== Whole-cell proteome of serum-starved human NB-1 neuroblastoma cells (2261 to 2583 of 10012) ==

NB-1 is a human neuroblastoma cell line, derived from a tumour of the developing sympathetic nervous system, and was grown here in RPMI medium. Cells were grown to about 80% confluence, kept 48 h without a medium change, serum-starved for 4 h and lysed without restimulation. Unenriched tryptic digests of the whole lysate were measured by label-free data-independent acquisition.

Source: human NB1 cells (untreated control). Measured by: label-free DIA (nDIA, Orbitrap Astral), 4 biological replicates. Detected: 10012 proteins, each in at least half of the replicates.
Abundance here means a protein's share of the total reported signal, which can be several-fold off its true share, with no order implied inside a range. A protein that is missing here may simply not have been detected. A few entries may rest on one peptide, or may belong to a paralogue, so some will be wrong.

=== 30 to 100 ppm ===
ABCB6 (ATP-binding cassette sub-family B member 6)
ABI2 (Abl interactor 2)
ACSL1 (Long-chain-fatty-acid--CoA ligase 1)
ACSL4 (Long-chain-fatty-acid--CoA ligase 4)
ACTBL2 (Beta-actin-like protein 2)
ACTR1B (Beta-centractin)
ADPRS (ADP-ribosylhydrolase ARH3)
AGFG1 (Arf-GAP domain and FG repeat-containing protein 1)
AHCTF1 (Protein ELYS)
AIDA (Axin interactor, dorsalization-associated protein)
ALAD (Delta-aminolevulinic acid dehydratase)
ALDH5A1 (Succinate-semialdehyde dehydrogenase, mitochondrial)
ANKFY1 (Rabankyrin-5)
AP3S1 (AP-3 complex subunit sigma-1)
ARFGEF1 (Brefeldin A-inhibited guanine nucleotide-exchange protein 1)
ARGLU1 (Arginine and glutamate-rich protein 1)
ARL2BP (ADP-ribosylation factor-like protein 2-binding protein)
ARMC10 (Armadillo repeat-containing protein 10)
ARMC6 (Armadillo repeat-containing protein 6)
ARMC8 (Armadillo repeat-containing protein 8)
ARRB1 (Beta-arrestin-1)
ASCC2 (Activating signal cointegrator 1 complex subunit 2)
ASH2L (Set1/Ash2 histone methyltransferase complex subunit ASH2)
ASL (Argininosuccinate lyase)
ATG7 (Ubiquitin-like modifier-activating enzyme ATG7)
ATL1 (Atlastin-1)
ATL2 (Atlastin-2)
ATP6V1G1 (V-type proton ATPase subunit G 1)
AUP1 (Lipid droplet-regulating VLDL assembly factor AUP1)
BCL2L1 (Bcl-2-like protein 1)
BCS1L (Mitochondrial chaperone BCS1)
BIN1 (Myc box-dependent-interacting protein 1)
BLOC1S2 (Biogenesis of lysosome-related organelles complex 1 subunit 2)
BMS1 (Ribosome biogenesis protein BMS1 homolog)
BPNT2 (Golgi-resident adenosine 3',5'-bisphosphate 3'-phosphatase)
BRD4 (Bromodomain-containing protein 4)
CADM1 (Cell adhesion molecule 1)
CAMK2G (Calcium/calmodulin-dependent protein kinase type II subunit gamma)
CASK (Peripheral plasma membrane protein CASK)
CCDC124 (Coiled-coil domain-containing protein 124)
CD2AP (CD2-associated protein)
CD2BP2 (CD2 antigen cytoplasmic tail-binding protein 2)
CDC42BPA (Serine/threonine-protein kinase MRCK alpha)
CDC42BPB (Serine/threonine-protein kinase MRCK beta)
CDC42EP4 (Cdc42 effector protein 4)
CDIPT (CDP-diacylglycerol--inositol 3-phosphatidyltransferase)
CDK11B (Cyclin-dependent kinase 11B)
CDKN2AIP (CDKN2A-interacting protein)
CELF1 (CUGBP Elav-like family member 1)
CEND1 (Cell cycle exit and neuronal differentiation protein 1)
CHMP5 (Charged multivesicular body protein 5)
CLN6 (Ceroid-lipofuscinosis neuronal protein 6)
CLPB (Mitochondrial disaggregase)
CNOT9 (CCR4-NOT transcription complex subunit 9)
CNTFR (Ciliary neurotrophic factor receptor subunit alpha)
CORO1A (Coronin-1A)
CSNK1A1 (Casein kinase I isoform alpha)
CSTF1 (Cleavage stimulation factor subunit 1)
CTNNB1 (Catenin beta-1)
CWF19L1 (CWF19-like protein 1)
CXADR (Coxsackievirus and adenovirus receptor)
DBR1 (Lariat debranching enzyme)
DCAKD (Dephospho-CoA kinase domain-containing protein)
DIAPH1 (Protein diaphanous homolog 1)
DIDO1 (Death-inducer obliterator 1)
DIMT1 (Dimethyladenosine transferase)
DIP2B (Disco-interacting protein 2 homolog B)
DNAJC10 (DnaJ homolog subfamily C member 10)
DOCK5 (Dedicator of cytokinesis protein 5)
DUSP12 (Dual specificity protein phosphatase 12)
DUSP3 (Dual specificity protein phosphatase 3)
EDC3 (Enhancer of mRNA-decapping protein 3)
EHD4 (EH domain-containing protein 4)
EI24 (Etoposide-induced protein 2.4 homolog)
EIF2B2 (Translation initiation factor eIF2B subunit beta)
EIF2B3 (Translation initiation factor eIF2B subunit gamma)
EIPR1 (EARP and GARP complex-interacting protein 1)
ELP1 (Elongator complex protein 1)
ERBB4 (Receptor tyrosine-protein kinase erbB-4)
ERC1 (ELKS/Rab6-interacting/CAST family member 1)
ERGIC1 (Endoplasmic reticulum-Golgi intermediate compartment protein 1)
EXOSC2 (Exosome complex component RRP4)
EXOSC4 (Exosome complex component RRP41)
FADS2 (Acyl-CoA 6-desaturase)
FAF1 (FAS-associated factor 1)
FAM133B (Protein FAM133B)
FAR1 (Fatty acyl-CoA reductase 1)
FBP1 (Fructose-1,6-bisphosphatase 1)
FER1L4 (Fer-1-like protein 4)
FKBP11 (Peptidyl-prolyl cis-trans isomerase FKBP11)
FKBP5 (Peptidyl-prolyl cis-trans isomerase FKBP5)
FNTB (Protein farnesyltransferase subunit beta)
GABARAPL2 (Gamma-aminobutyric acid receptor-associated protein-like 2)
GBF1 (Golgi-specific brefeldin A-resistance guanine nucleotide exchange factor 1)
GDF15 (Growth/differentiation factor 15)
GEMIN4 (Gem-associated protein 4)
GIGYF2 (GRB10-interacting GYF protein 2)
GINS3 (DNA replication complex GINS protein PSF3)
GLRX (Glutaredoxin-1)
GNB4 (Guanine nucleotide-binding protein subunit beta-4)
GNE (Bifunctional UDP-N-acetylglucosamine 2-epimerase/N-acetylmannosamine kinase)
GNPNAT1 (Glucosamine 6-phosphate N-acetyltransferase)
GOLGA2 (Golgin subfamily A member 2)
GPKOW (G-patch domain and KOW motifs-containing protein)
GRIPAP1 (GRIP1-associated protein 1)
GSDME (Gasdermin-E)
GSTK1 (Glutathione S-transferase kappa 1)
GTF2IRD2B (General transcription factor II-I repeat domain-containing protein 2B)
GTF3C2 (General transcription factor 3C polypeptide 2)
GTF3C4 (General transcription factor 3C polypeptide 4)
HBS1L (HBS1-like protein)
HCFC2 (Host cell factor 2)
HDAC6 (Protein deacetylase HDAC6)
HIKESHI (Protein Hikeshi)
IDH3B (Isocitrate dehydrogenase [NAD] subunit beta, mitochondrial)
IFIT5 (Interferon-induced protein with tetratricopeptide repeats 5)
IKBIP (Inhibitor of nuclear factor kappa-B kinase-interacting protein)
IMP4 (U3 small nucleolar ribonucleoprotein protein IMP4)
IMPDH1 (Inosine-5'-monophosphate dehydrogenase 1)
INF2 (Inverted formin-2)
IQGAP3 (Ras GTPase-activating-like protein IQGAP3)
IST1 (IST1 homolog)
ITPR1 (Inositol 1,4,5-trisphosphate-gated calcium channel ITPR1)
ITPR3 (Inositol 1,4,5-trisphosphate-gated calcium channel ITPR3)
IVNS1ABP (Influenza virus NS1A-binding protein)
JAKMIP1 (Janus kinase and microtubule-interacting protein 1)
KEAP1 (Kelch-like ECH-associated protein 1)
KIDINS220 (Kinase D-interacting substrate of 220 kDa)
KIF21A (Kinesin-like protein KIF21A)
KIFBP (KIF-binding protein)
KNTC1 (Kinetochore-associated protein 1)
KRT71 (Keratin, type II cytoskeletal 71)
LARP7 (La-related protein 7)
LEMD3 (Inner nuclear membrane protein Man1)
LIN7A (Protein lin-7 homolog A)
LIN7C (Protein lin-7 homolog C)
LRRFIP1 (Leucine-rich repeat flightless-interacting protein 1)
MAN2C1 (Alpha-mannosidase 2C1)
MAOA (Amine oxidase [flavin-containing] A)
MAPK8IP3 (C-Jun-amino-terminal kinase-interacting protein 3)
MAPRE2 (Microtubule-associated protein RP/EB family member 2)
MBNL1 (Muscleblind-like protein 1)
MCAM (Cell surface glycoprotein MUC18)
MCU (Calcium uniporter protein, mitochondrial)
MEAF6 (Chromatin modification-related protein MEAF6)
MEMO1 (Protein MEMO1)
MEPCE (7SK snRNA methylphosphate capping enzyme)
METTL26 (Methyltransferase-like 26)
METTL3 (N(6)-adenosine-methyltransferase catalytic subunit METTL3)
MFF (Mitochondrial fission factor)
MKKS (Alternative protein MKKS)
MMS19 (MMS19 nucleotide excision repair protein homolog)
MMTAG2 (Multiple myeloma tumor-associated protein 2)
MMUT (Methylmalonyl-CoA mutase, mitochondrial)
MRPL13 (Large ribosomal subunit protein uL13m)
MRPL2 (Large ribosomal subunit protein uL2m)
MRPL21 (Large ribosomal subunit protein bL21m)
MRPL39 (Large ribosomal subunit protein mL39)
MRPL44 (Large ribosomal subunit protein mL44)
MRPL53 (Large ribosomal subunit protein mL53)
MRPS10 (Small ribosomal subunit protein uS10m)
MRPS15 (Small ribosomal subunit protein uS15m)
MRPS28 (Small ribosomal subunit protein bS1m)
MRPS9 (Small ribosomal subunit protein uS9m)
MT-ATP6 (ATP synthase F(0) complex subunit a)
MT-ND3 (NADH-ubiquinone oxidoreductase chain 3)
MTA1 (Metastasis-associated protein MTA1)
MTA3 (Metastasis-associated protein MTA3)
MTX2 (Metaxin-2)
NAA10 (N-alpha-acetyltransferase 10)
NAA25 (N-alpha-acetyltransferase 25, NatB auxiliary subunit)
NACC1 (Nucleus accumbens-associated protein 1)
NAGA (Alpha-N-acetylgalactosaminidase)
NCAPG (Condensin complex subunit 3)
NDUFAF2 (NADH dehydrogenase [ubiquinone] 1 alpha subcomplex assembly factor 2)
NDUFB4 (NADH dehydrogenase [ubiquinone] 1 beta subcomplex subunit 4)
NDUFB8 (NADH dehydrogenase [ubiquinone] 1 beta subcomplex subunit 8, mitochondrial)
NEK9 (Serine/threonine-protein kinase Nek9)
NELFA (Negative elongation factor A)
NELFCD (Negative elongation factor C/D)
NIFK (MKI67 FHA domain-interacting nucleolar phosphoprotein)
NIT1 (Deaminated glutathione amidase)
NME3 (Nucleoside diphosphate kinase 3)
NOC3L (Nucleolar complex protein 3 homolog)
NOL11 (Nucleolar protein 11)
NOL9 (Polynucleotide 5'-hydroxyl-kinase NOL9)
NOP16 (Nucleolar protein 16)
NPTN (Neuroplastin)
NTMT1 (N-terminal Xaa-Pro-Lys N-methyltransferase 1)
NUBP2 (Cytosolic Fe-S cluster assembly factor NUBP2)
NUDCD1 (NudC domain-containing protein 1)
NUDT1 (Oxidized purine nucleoside triphosphate hydrolase)
NUP188 (Nucleoporin NUP188)
NUP50 (Nuclear pore complex protein Nup50)
NUP54 (Nucleoporin p54)
OGFR (Opioid growth factor receptor)
OSBP (Oxysterol-binding protein 1)
OSGEP (tRNA N6-adenosine threonylcarbamoyltransferase)
PAAF1 (Proteasomal ATPase-associated factor 1)
PALM (Paralemmin-1)
PAM16 (Mitochondrial import inner membrane translocase subunit TIM16)
PAPOLA (Poly(A) polymerase alpha)
PBRM1 (Protein polybromo-1)
PCID2 (PCI domain-containing protein 2)
PCM1 (Pericentriolar material 1 protein)
PDCD11 (Protein RRP5 homolog)
PDCD4 (Programmed cell death protein 4)
PDCL3 (Phosducin-like protein 3)
PEF1 (Peflin)
PGM3 (Phosphoacetylglucosamine mutase)
PHPT1 (14 kDa phosphohistidine phosphatase)
PIGT (GPI-anchor transamidase component PIGT)
PLCG1 (1-phosphatidylinositol 4,5-bisphosphate phosphodiesterase gamma-1)
PLPBP (Pyridoxal phosphate homeostasis protein)
POLA1 (DNA polymerase alpha catalytic subunit)
POLR2A (DNA-directed RNA polymerase II subunit RPB1)
POLR2H (DNA-directed RNA polymerases I, II, and III subunit RPABC3)
POLRMT (DNA-directed RNA polymerase, mitochondrial)
PON2 (Serum paraoxonase/arylesterase 2)
PPCS (Phosphopantothenate--cysteine ligase)
PPIE (Peptidyl-prolyl cis-trans isomerase E)
PPIL4 (Peptidyl-prolyl cis-trans isomerase-like 4)
PPP1R2B (Protein phosphatase inhibitor 2 family member B)
PPP1R9B (Neurabin-2)
PPP6C (Serine/threonine-protein phosphatase 6 catalytic subunit)
PPP6R3 (Serine/threonine-protein phosphatase 6 regulatory subunit 3)
PRCP (Lysosomal Pro-X carboxypeptidase)
PRKAG2 (5'-AMP-activated protein kinase subunit gamma-2)
PRKAR2B (cAMP-dependent protein kinase type II-beta regulatory subunit)
PSMG3 (Proteasome assembly chaperone 3)
PTCD3 (Small ribosomal subunit protein mS39)
PTDSS1 (Phosphatidylserine synthase 1)
PTK2 (Focal adhesion kinase 1)
PTP4A2 (Protein tyrosine phosphatase type IVA 2)
PTPN23 (Tyrosine-protein phosphatase non-receptor type 23)
PURB (Transcriptional regulator protein Pur-beta)
PWP1 (Periodic tryptophan protein 1 homolog)
QPRT (Nicotinate-nucleotide pyrophosphorylase [carboxylating])
RAB27B (Ras-related protein Rab-27B)
RAB3GAP1 (Rab3 GTPase-activating protein catalytic subunit)
RAB8A (Ras-related protein Rab-8A)
RABEP2 (Rab GTPase-binding effector protein 2)
RABGAP1 (Rab GTPase-activating protein 1)
RAD21 (Double-strand-break repair protein rad21 homolog)
RAF1 (RAF proto-oncogene serine/threonine-protein kinase)
RANBP6 (Ran-binding protein 6)
RASA4 (Ras GTPase-activating protein 4)
RBM12B (RNA-binding protein 12B)
RBM28 (RNA-binding protein 28)
RBM34 (RNA-binding protein 34)
RFC1 (Replication factor C subunit 1)
RGPD4 (RanBP2-like and GRIP domain-containing protein 4)
RHOT1 (Mitochondrial Rho GTPase 1)
RNASEH2A (Ribonuclease H2 subunit A)
RP2 (Protein XRP2)
RPE (Ribulose-phosphate 3-epimerase)
RPF2 (Ribosome production factor 2 homolog)
RPL7L1 (Ribosomal protein uL30-like)
RPRD1A (Regulation of nuclear pre-mRNA domain-containing protein 1A)
RTF1 (RNA polymerase-associated protein RTF1 homolog)
RWDD4 (RWD domain-containing protein 4)
SCARB1 (Scavenger receptor class B member 1)
SEC61G (Protein transport protein Sec61 subunit gamma)
SKIC3 (Superkiller complex protein 3)
SLIT1 (Slit homolog 1 protein)
SMARCC2 (SWI/SNF complex subunit SMARCC2)
SMCHD1 (Structural maintenance of chromosomes flexible hinge domain-containing protein 1)
SMS (Spermine synthase)
SNF8 (Vacuolar-sorting protein SNF8)
SOAT1 (Sterol O-acyltransferase 1)
SPC24 (Kinetochore protein Spc24)
STAG2 (Cohesin subunit SA-2)
STAM (Signal transducing adapter molecule 1)
STX12 (Syntaxin-12)
SUN2 (SUN domain-containing protein 2)
SURF1 (Surfeit locus protein 1)
SYNE2 (Nesprin-2)
SYNGR1 (Synaptogyrin-1)
TACO1 (Translational activator of cytochrome c oxidase 1)
TAOK1 (Serine/threonine-protein kinase TAO1)
TATDN1 (Deoxyribonuclease TATDN1)
TBC1D10B (TBC1 domain family member 10B)
TBC1D15 (TBC1 domain family member 15)
TBL2 (Transducin beta-like protein 2)
TEX10 (Testis-expressed protein 10)
THOC2 (THO complex subunit 2)
THOC3 (THO complex subunit 3)
THUMPD1 (THUMP domain-containing protein 1)
THUMPD3 (tRNA (guanine(6)-N(2))-methyltransferase THUMP3)
THYN1 (Thymocyte nuclear protein 1)
TLE1 (Transducin-like enhancer protein 1)
TMED4 (Transmembrane emp24 domain-containing protein 4)
TMEM11 (Transmembrane protein 11, mitochondrial)
TMEM160 (Transmembrane protein 160)
TMEM245 (Transmembrane protein 245)
TMEM263 (Transmembrane protein 263)
TMEM70 (Transmembrane protein 70, mitochondrial)
TOR1AIP2 (Torsin-1A-interacting protein 2)
TP53RK (EKC/KEOPS complex subunit TP53RK)
TRUB1 (Pseudouridylate synthase TRUB1)
TSPO (Translocator protein)
TSR1 (Pre-rRNA-processing protein TSR1 homolog)
TXN2 (Thioredoxin, mitochondrial)
TXNRD2 (Thioredoxin reductase 2, mitochondrial)
UBE2E2 (Ubiquitin-conjugating enzyme E2 E2)
UBE2G1 (Ubiquitin-conjugating enzyme E2 G1)
UFSP2 (Ufm1-specific protease 2)
UHRF1 (E3 ubiquitin-protein ligase UHRF1)
USP15 (Ubiquitin carboxyl-terminal hydrolase 15)
USP4 (Ubiquitin carboxyl-terminal hydrolase 4)
USP8 (Ubiquitin carboxyl-terminal hydrolase 8)
VKORC1L1 (Vitamin K epoxide reductase complex subunit 1-like protein 1)
VPS28 (Vacuolar protein sorting-associated protein 28 homolog)
VTI1B (Vesicle transport through interaction with t-SNAREs homolog 1B)
WAC (WW domain-containing adapter protein with coiled-coil)
WDR11 (WD repeat-containing protein 11)
WDR26 (WD repeat-containing protein 26)
WDR36 (WD repeat-containing protein 36)
WDR5 (WD repeat-containing protein 5)
YTHDC1 (YTH domain-containing protein 1)
ZC3H14 (Zinc finger CCCH domain-containing protein 14)
ZC3H15 (Zinc finger CCCH domain-containing protein 15)
ZWILCH (Protein zwilch homolog)